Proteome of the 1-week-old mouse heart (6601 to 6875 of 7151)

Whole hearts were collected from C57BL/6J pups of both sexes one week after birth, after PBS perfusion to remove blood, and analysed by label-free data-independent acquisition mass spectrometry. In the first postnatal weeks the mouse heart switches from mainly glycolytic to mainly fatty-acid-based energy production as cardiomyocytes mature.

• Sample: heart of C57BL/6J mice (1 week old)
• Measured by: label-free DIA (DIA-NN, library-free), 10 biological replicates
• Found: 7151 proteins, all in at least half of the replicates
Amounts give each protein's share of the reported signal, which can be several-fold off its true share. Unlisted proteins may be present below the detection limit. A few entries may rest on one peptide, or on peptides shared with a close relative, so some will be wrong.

Actin nucleation-promoting factor WAS (Was): 1.7 ppm; Microtubule-associated serine/threonine-protein kinase 4 (Mast4): 1.7 ppm; Neuroguidin (Ngdn): 1.7 ppm; Immunoglobulin kappa variable 10-95 (Igkv10-95): 1.7 ppm; ADP-ribosylation factor-like protein 6-interacting protein 4 (Arl6ip4): 1.7 ppm; DNA-binding protein Rfx5 (Rfx5): 1.7 ppm; Vezatin (Vezt): 1.7 ppm; Microtubule nucleation factor SSNA1 (Ssna1): 1.7 ppm; Nuclear transcription factor Y subunit alpha (Nfya): 1.7 ppm; Sodium/hydrogen exchanger 8 (Slc9a8): 1.7 ppm; Cysteine-rich PDZ-binding protein (Cript): 1.7 ppm; AP-4 complex subunit beta-1 (Ap4b1): 1.7 ppm; Poly [ADP-ribose] polymerase 2 (Parp2): 1.7 ppm; ADP-ribosylation factor-like protein 6-interacting protein 6 (Arl6ip6): 1.7 ppm; Ectonucleotide pyrophosphatase/phosphodiesterase family member 1 (Enpp1): 1.7 ppm; Mitogen-activated protein kinase kinase kinase 3 (Map3k3): 1.7 ppm; Inactive glycosyltransferase 25 family member 3 (Cercam): 1.7 ppm; Dapper homolog 3 (Dact3): 1.7 ppm; IQCJ-SCHIP1 readthrough transcript protein (Iqcj-Schip1/Schip1): 1.7 ppm; Solute carrier family 2, facilitated glucose transporter member 3 (Slc2a3): 1.7 ppm.
Protein CUSTOS (Custos): 1.7 ppm; Protein diaphanous homolog 3 (Diaph3): 1.7 ppm; Neuron navigator 2 (Nav2): 1.7 ppm; TM2 domain-containing protein 2 (Tm2d2): 1.7 ppm; Anthrax toxin receptor 1 (Antxr1): 1.7 ppm; Properdin (Cfp): 1.7 ppm; rRNA-processing protein UTP23 homolog (Utp23): 1.7 ppm; Rho GTPase-activating protein 26 (Arhgap26): 1.7 ppm; tRNA (guanine-N(7)-)-methyltransferase (Mettl1): 1.7 ppm; Receptor-binding cancer antigen expressed on SiSo cells (Ebag9): 1.7 ppm; rRNA methyltransferase 2, mitochondrial (Mrm2): 1.7 ppm; Transforming acidic coiled-coil-containing protein 3 (Tacc3): 1.7 ppm; Gem-associated protein 6 (Gemin6): 1.7 ppm; Protein O-linked-mannose beta-1,4-N-acetylglucosaminyltransferase 2 (Pomgnt2): 1.7 ppm; Rapamycin-insensitive companion of mTOR (Rictor): 1.7 ppm; Transmembrane protein 176B (Tmem176b): 1.7 ppm; LysM and putative peptidoglycan-binding domain-containing protein 3 (Lysmd3): 1.7 ppm; Uncharacterized protein KIAA0513 (Kiaa0513): 1.7 ppm; Protein SERAC1 (Serac1): 1.7 ppm; UDP-N-acetylglucosamine--dolichyl-phosphate N-acetylglucosaminephosphotransferase (Dpagt1): 1.7 ppm.
Histone deacetylase 4 (Hdac4): 1.7 ppm; Immunoglobulin lambda constant 1 (Iglc1): 1.7 ppm; Kinetochore-associated protein DSN1 homolog (Dsn1): 1.6 ppm; Dual specificity protein phosphatase 22 (Dusp22): 1.6 ppm; Ras-specific guanine nucleotide-releasing factor RalGPS2 (Ralgps2): 1.6 ppm; Histone-lysine N-methyltransferase SETD2 (Setd2): 1.6 ppm; 40-kDa huntingtin-associated protein (F8a1): 1.6 ppm; Vacuolar protein sorting-associated protein 8 homolog (Vps8): 1.6 ppm; DNA-directed RNA polymerase I subunit RPA49 (Polr1e): 1.6 ppm; Coiled-coil and C2 domain-containing protein 1A (Cc2d1a): 1.6 ppm; Cyclin-dependent kinase 19 (Cdk19): 1.6 ppm; Proteasome assembly chaperone 4 (Psmg4): 1.6 ppm; NEDD4-binding protein 2 (N4bp2): 1.6 ppm; Zinc finger protein 82 (Zfp82): 1.6 ppm; Transcription initiation factor TFIID subunit 10 (Taf10): 1.6 ppm; E3 SUMO-protein ligase NSE2 (Nsmce2): 1.6 ppm; Exostosin-like 3 (Extl3): 1.6 ppm; Antigen peptide transporter 2 (Tap2): 1.6 ppm; R3H domain-containing 1 (R3hdm1): 1.6 ppm; Integrator complex assembly factor BRAT1 (Brat1): 1.6 ppm.
Interleukin-1 receptor-associated kinase 4 (Irak4): 1.6 ppm; Protein CTLA-2-alpha (Ctla2a): 1.6 ppm; Serine/threonine-protein kinase RIO1 (Riok1): 1.6 ppm; Hyaluronan mediated motility receptor (Hmmr): 1.6 ppm; UPF3 regulator of nonsense transcripts homolog B (yeast) (Upf3b): 1.6 ppm; Phosphatidylinositol 4,5-bisphosphate 5-phosphatase A (Inpp5j): 1.6 ppm; Mediator of RNA polymerase II transcription subunit 16 (Med16): 1.6 ppm; INO80 complex subunit C (Ino80c): 1.6 ppm; Speckle targeted PIP5K1A-regulated poly(A) polymerase (Tut1): 1.6 ppm; Protein unc-119 homolog A (Unc119): 1.6 ppm; Ribonuclease P protein subunit p38 (Rpp38): 1.6 ppm; Nucleolar complex protein 4 homolog (Noc4l): 1.6 ppm; Trafficking protein, kinesin-binding 2 (Trak2): 1.6 ppm; Roundabout homolog 4 (Robo4): 1.6 ppm; Zinc finger protein 592 (Znf592): 1.6 ppm; Protein MANBAL (Manbal): 1.6 ppm; Mitochondrial translation release factor in rescue (Mtrfr): 1.6 ppm; GPI ethanolamine phosphate transferase 1 (Pign): 1.6 ppm; Glucoside xylosyltransferase 1 (Gxylt1): 1.6 ppm; SAYSvFN domain-containing protein 1 (Saysd1): 1.6 ppm.
H(+)/Cl(-) exchange transporter 5 (Clcn5): 1.6 ppm; Regulatory solute carrier protein family 1 member 1 (Rsc1a1): 1.6 ppm; Non-receptor tyrosine-protein kinase TYK2 (Tyk2): 1.6 ppm; Rac GTPase-activating protein 1 (Racgap1): 1.6 ppm; Nuclear transcription factor, X-box-binding-like 1 (Nfxl1): 1.6 ppm; DNA-directed RNA polymerase I subunit RPA43 (Polr1f): 1.5 ppm; Eukaryotic translation initiation factor 1b (Eif1b): 1.5 ppm; DNA repair protein complementing XP-C cells homolog (Xpc): 1.5 ppm; Dol-P-Man:Man(5)GlcNAc(2)-PP-Dol alpha-1,3-mannosyltransferase (Alg3): 1.5 ppm; Actin-related protein 5 (Actr5): 1.5 ppm; Phospholipid-transporting ATPase 11C (Atp11c): 1.5 ppm; NHS-like protein 1 (Nhsl1): 1.5 ppm; V-set and immunoglobulin domain-containing protein 10 (Vsig10): 1.5 ppm; Protein zyg-11 homolog B (Zyg11b): 1.5 ppm; Nocturnin (Noct): 1.5 ppm; Small vasohibin-binding protein (Svbp): 1.5 ppm; Condensin-2 complex subunit G2 (Ncapg2): 1.5 ppm; Lymphocyte antigen 75 (Ly75): 1.5 ppm; E1A-binding protein p400 (Ep400): 1.5 ppm; Chromatin-remodeling ATPase INO80 (Ino80): 1.5 ppm.
Probable ribosome biogenesis protein RLP24 (Rsl24d1): 1.5 ppm; Smad nuclear-interacting protein 1 (Snip1): 1.5 ppm; Metal cation symporter ZIP14 (Slc39a14): 1.5 ppm; Kelch-like protein 30 (Klhl30): 1.5 ppm; Host cell factor 2 (Hcfc2): 1.5 ppm; FUN14 domain-containing protein 1 (Fundc1): 1.5 ppm; Anaphase-promoting complex subunit 11 (Anapc11): 1.5 ppm; Metabotropic glutamate receptor 1 (Grm1): 1.5 ppm; Protein FRA10AC1 homolog (Fra10ac1): 1.5 ppm; Uncharacterized protein C15orf61 homolog (Q0VG49): 1.5 ppm; Elongator complex protein 6 (Elp6): 1.5 ppm; Type II inositol 1,4,5-trisphosphate 5-phosphatase (Inpp5b): 1.5 ppm; Type II inositol 3,4-bisphosphate 4-phosphatase (Inpp4b): 1.5 ppm; Dol-P-Man:Man(7)GlcNAc(2)-PP-Dol alpha-1,6-mannosyltransferase (Alg12): 1.5 ppm; Adhesion G protein-coupled receptor A2 (Adgra2): 1.5 ppm; Progestin and adipoQ receptor family member 4 (Paqr4): 1.5 ppm; Kinesin-like protein KIF15 (Kif15): 1.5 ppm; H(+)/Cl(-) exchange transporter 6 (Clcn6): 1.5 ppm; Palmitoyltransferase ZDHHC6 (Zdhhc6): 1.5 ppm; Cell division cycle protein 27 homolog (Cdc27): 1.5 ppm.
Solute carrier family 12 member 6 (Slc12a6): 1.5 ppm; Telomere-associated protein RIF1 (Rif1): 1.5 ppm; SH2 domain-containing adapter protein B (Shb): 1.5 ppm; Mitochondrial ribosome-associated GTPase 2 (Mtg2): 1.4 ppm; Diphthine methyltransferase (Dph7): 1.4 ppm; Angiomotin-like protein 2 (Amotl2): 1.4 ppm; FERM, ARHGEF and pleckstrin domain-containing protein 2 (Farp2): 1.4 ppm; KxDL motif-containing protein 1 (Kxd1): 1.4 ppm; RNA-binding protein PNO1 (Pno1): 1.4 ppm; Kinase suppressor of Ras 1 (Ksr1): 1.4 ppm; Paternally-expressed gene 3 protein (Peg3): 1.4 ppm; Myeloid/lymphoid or mixed-lineage leukemia (Mllt6): 1.4 ppm; Rho GTPase-activating protein 6 (Arhgap6): 1.4 ppm; Serine/threonine-protein kinase ULK1 (Ulk1): 1.4 ppm; Probable RNA-binding protein 19 (Rbm19): 1.4 ppm; Regulator of G-protein signaling 12 (Rgs12): 1.4 ppm; MAP kinase-interacting serine/threonine-protein kinase 1 (Mknk1): 1.4 ppm; Vesicle transport protein SFT2A (Sft2d1): 1.4 ppm; 85/88 kDa calcium-independent phospholipase A2 (Pla2g6): 1.4 ppm; Gap junction alpha-4 protein (Gja4): 1.4 ppm.
ADAMTS-like 5 (Adamtsl5): 1.4 ppm; Transcriptional enhancer factor TEF-5 (Tead3): 1.4 ppm; ATP-binding cassette sub-family A member 6 (Abca6): 1.4 ppm; Zinc finger MYM-type protein 3 (Zmym3): 1.4 ppm; H(+)/Cl(-) exchange transporter 3 (Clcn3): 1.4 ppm; Copper-transporting ATPase 1 (Atp7a): 1.4 ppm; G protein pathway suppressor 2 (Gps2): 1.4 ppm; S phase cyclin A-associated protein in the ER (Scaper): 1.4 ppm; Protein-tyrosine sulfotransferase 1 (Tpst1): 1.4 ppm; Tyrosine-protein kinase ABL2 (Abl2): 1.4 ppm; CLK4-associating serine/arginine rich protein (Clasrp): 1.4 ppm; Rap guanine nucleotide exchange factor (GEF) 6 (Rapgef6): 1.4 ppm; GTPase IMAP family member 1 (Gimap1): 1.4 ppm; Uncharacterized aarF domain-containing protein kinase 5 (Adck5): 1.4 ppm; Ubiquitin carboxyl-terminal hydrolase 11 (Usp11): 1.4 ppm; Uncharacterized protein KIAA2013 (Kiaa2013): 1.4 ppm; Sialoadhesin (Siglec1): 1.4 ppm; Diacylglycerol kinase delta (Dgkd): 1.4 ppm; Tumor necrosis factor receptor superfamily member 5 (Cd40): 1.4 ppm; Transmembrane gamma-carboxyglutamic acid protein 3 (Prrg3): 1.4 ppm.
DNA-directed RNA polymerase III subunit RPC2 (Polr3b): 1.4 ppm; Immunoglobulin heavy variable 1-26 (Ighv1-26): 1.3 ppm; Apolipoprotein C-IV (Apoc4): 1.3 ppm; Amyloid-beta A4 precursor protein-binding family A member 1 (Apba1): 1.3 ppm; TM2 domain-containing protein 3 (Tm2d3): 1.3 ppm; Ubiquitin carboxyl-terminal hydrolase 2 (Usp2): 1.3 ppm; Mitochondrial ribonuclease P catalytic subunit (Prorp): 1.3 ppm; E3 ubiquitin-protein ligase RNF146 (Rnf146): 1.3 ppm; DENN domain-containing protein 1A (Dennd1a): 1.3 ppm; Actin-related protein 8 (Actr8): 1.3 ppm; RNA helicase (Ddx19b): 1.3 ppm; Fibroblast growth factor 12 (Fgf12): 1.3 ppm; Adrenocortical dysplasia protein (Acd): 1.3 ppm; p53 and DNA damage-regulated protein 1 (Pdrg1): 1.3 ppm; Lysosomal dipeptide transporter MFSD1 (Mfsd1): 1.3 ppm; Polyphosphoinositide phosphatase (Fig4): 1.3 ppm; Carbohydrate sulfotransferase 14 (Chst14): 1.3 ppm; PHD finger protein 23 (Phf23): 1.3 ppm; GTP-binding protein 2 (Gtpbp2): 1.3 ppm; Histone-lysine N-methyltransferase 2D (Kmt2d): 1.3 ppm.
Mitochondrial thiamine pyrophosphate carrier (Slc25a19): 1.3 ppm; Ribosome biogenesis protein NOP53 (Nop53): 1.3 ppm; Pleckstrin homology domain-containing family M member 2 (Plekhm2): 1.3 ppm; Protein TASOR (Tasor): 1.3 ppm; Dysbindin (Dtnbp1): 1.3 ppm; Nucleolar complex protein 2 homolog (Noc2l): 1.3 ppm; Mediator of RNA polymerase II transcription subunit 8 (Med8): 1.3 ppm; POZ (BTB) and AT hook-containing zinc finger 1 (Patz1): 1.3 ppm; Trinucleotide repeat-containing gene 6C protein (Tnrc6c): 1.3 ppm; Abscission/NoCut checkpoint regulator (Zfyve19): 1.3 ppm; Tetratricopeptide repeat protein 33 (Ttc33): 1.3 ppm; Serine/threonine-protein phosphatase 4 regulatory subunit 3B (Ppp4r3b): 1.3 ppm; Triacylglycerol hydrolase DDHD2 (Ddhd2): 1.3 ppm; Mothers against decapentaplegic homolog 3 (Smad3): 1.3 ppm; Kelch-like protein 42 (Klhl42): 1.3 ppm; Predicted gene 8011 (Gm8011): 1.2 ppm; F-box and leucine-rich repeat protein 18 (Fbxl18): 1.2 ppm; Nuclear envelope phosphatase-regulatory subunit 1 (Cnep1r1): 1.2 ppm; Kinesin-like protein KIF2C (Kif2c): 1.2 ppm; Metalloproteinase inhibitor 2 (Timp2): 1.2 ppm.
Transmembrane reductase CYB561D2 (Cyb561d2): 1.2 ppm; DENN domain-containing protein 4B (Dennd4b): 1.2 ppm; Deoxyhypusine synthase (Dhps): 1.2 ppm; Hepatocyte nuclear factor 1-alpha (Hnf1a): 1.2 ppm; Polypeptide N-acetylgalactosaminyltransferase 16 (Galnt16): 1.2 ppm; F-box/SPRY domain-containing protein 1 (Fbxo45): 1.2 ppm; GTP-binding protein Rit1 (Rit1): 1.2 ppm; Neutral alpha-glucosidase C (Ganc): 1.2 ppm; Casein kinase I isoform gamma-2 (Csnk1g2): 1.2 ppm; Kelch-like protein 25 (Klhl25): 1.2 ppm; Two pore calcium channel protein 1 (Tpcn1): 1.2 ppm; Soluble scavenger receptor cysteine-rich domain-containing protein SSC5D (Ssc5d): 1.2 ppm; Cartilage oligomeric matrix protein (Comp): 1.2 ppm; Immunoglobulin heavy variable V9-3 (Ighv9-3): 1.2 ppm; Coiled-coil domain-containing protein 86 (Ccdc86): 1.2 ppm; MAD2L1-binding protein (Mad2l1bp): 1.2 ppm; High affinity cAMP-specific and IBMX-insensitive 3',5'-cyclic phosphodiesterase 8A (Pde8a): 1.2 ppm; Kinesin-like protein KIF1A (Kif1a): 1.2 ppm; GI:13385330 (1700010I14Rik): 1.2 ppm; DEAH (Asp-Glu-Ala-His) box polypeptide 37 (Dhx37): 1.2 ppm.
Laforin (Epm2a): 1.2 ppm; [Pyruvate dehydrogenase [acetyl-transferring]]-phosphatase 2, mitochondrial (Pdp2): 1.2 ppm; F-box and leucine-rich protein 22 (Fbxl22): 1.2 ppm; Diphthine--ammonia ligase (Dph6): 1.2 ppm; Protein Shroom4 (Shroom4): 1.2 ppm; Mitogen-activated protein kinase kinase kinase 11 (Map3k11): 1.2 ppm; Retinoic acid receptor RXR-beta (Rxrb): 1.2 ppm; Structural maintenance of chromosomes protein 6 (Smc6): 1.2 ppm; Golgi pH regulator (Gpr89): 1.2 ppm; Armadillo repeat-containing X-linked protein 1 (Armcx1): 1.2 ppm; NEDD4-binding protein 1 (N4bp1): 1.2 ppm; Immunoglobulin heavy variable V6-5 (Ighv6-5): 1.2 ppm; Short transient receptor potential channel 4 (Trpc4): 1.2 ppm; Protein LTV1 homolog (Ltv1): 1.2 ppm; Neurobeachin-like protein 2 (Nbeal2): 1.2 ppm; Dual specificity protein phosphatase 6 (Dusp6): 1.2 ppm; Protein lin-54 homolog (Lin54): 1.2 ppm; Polyisoprenoid diphosphate/phosphate phosphohydrolase PLPP6 (Plpp6): 1.2 ppm; Cyclin-D1-binding protein 1 (Ccndbp1): 1.2 ppm; Myb/SANT-like DNA-binding domain-containing protein 2 (Msantd2): 1.2 ppm.
Cyclic AMP-dependent transcription factor ATF-7 (Atf7): 1.2 ppm; Rab-like protein 3 (Rabl3): 1.2 ppm; ATPase PAAT (Paat): 1.2 ppm; Rho GTPase-activating protein SYDE1 (Syde1): 1.2 ppm; Probable helicase with zinc finger domain (Helz): 1.2 ppm; Protein tweety homolog 3 (Ttyh3): 1.2 ppm; Alpha/beta hydrolase domain-containing protein 17C (Abhd17c): 1.2 ppm; Mucolipin-1 (Mcoln1): 1.2 ppm; SPARC-related modular calcium-binding protein 2 (Smoc2): 1.2 ppm; Solute carrier organic anion transporter family member 3A1 (Slco3a1): 1.2 ppm; CDC42 small effector protein 1 (Cdc42se1): 1.2 ppm; Double-stranded RNA-specific editase 1 (Adarb1): 1.2 ppm; WD repeat and SOCS box-containing protein 2 (Wsb2): 1.2 ppm; Monocarboxylate transporter 10 (Slc16a10): 1.1 ppm; RNA polymerase II elongation factor ELL (Ell): 1.1 ppm; Voltage-gated inwardly rectifying potassium channel KCNH2 (Kcnh2): 1.1 ppm; Inner centromere protein (Incenp): 1.1 ppm; Bifunctional heparan sulfate N-deacetylase/N-sulfotransferase 1 (Ndst1): 1.1 ppm; Pikachurin (Egflam): 1.1 ppm; RNA helicase (Dhx35): 1.1 ppm.
Transcription initiation factor TFIID subunit 8 (Taf8): 1.1 ppm; Interferon-stimulated 20 kDa exonuclease-like 2 (Isg20l2): 1.1 ppm; Ankyrin repeat and IBR domain-containing protein 1 (Ankib1): 1.1 ppm; RNA-binding protein 4B (Rbm4b): 1.1 ppm; CAAX prenyl protease 2 (Rce1): 1.1 ppm; D-ribitol-5-phosphate cytidylyltransferase (Crppa): 1.1 ppm; Protein O-linked-mannose beta-1,2-N-acetylglucosaminyltransferase 1 (Pomgnt1): 1.1 ppm; Proteasome maturation protein (Pomp): 1.1 ppm; Histone-lysine N-methyltransferase, H3 lysine-36 specific (Nsd1): 1.1 ppm; Splicing factor ESS-2 homolog (Ess2): 1.1 ppm; DNA dC->dU-editing enzyme APOBEC-3 (Apobec3): 1.1 ppm; Transmembrane protein 234 (Tmem234): 1.1 ppm; Zinc finger protein 609 (Znf609): 1.1 ppm; Solute carrier family 15 member 4 (Slc15a4): 1.1 ppm; KAT8 regulatory NSL complex subunit 2 (Kansl2): 1.1 ppm.